# PA1965 Lipoprotein, Pseudomonas aeruginosa

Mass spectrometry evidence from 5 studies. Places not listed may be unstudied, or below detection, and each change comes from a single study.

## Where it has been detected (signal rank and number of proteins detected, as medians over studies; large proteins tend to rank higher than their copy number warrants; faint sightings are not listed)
• cultured cells (Pseudomonas aeruginosa with Pseudomonas phage phiKZ)  #1800 of 3300 (1 study)
• cultured cells  #2600 of 3800 (3 studies, 1800 to 2600)

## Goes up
• carbenicillin (4 h) vs untreated 4 h control, in Pseudomonas aeruginosa clinical isolate LESB58 grown in cation-adjusted Mueller-Hinton broth: 1.7x (n=4)
• oxaborole-resistant mutant 10 vs wild type, in Pseudomonas aeruginosa cultured in LB medium to early stationary phase: 2.2x (n=4)
• oxaborole-resistant mutant 11 vs wild type, in Pseudomonas aeruginosa cultured in LB medium to early stationary phase: 2.1x (n=4)

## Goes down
• 10 µM D3 vs DMSO, in Pseudomonas aeruginosa PAO1 cells: 2.9x (n=4)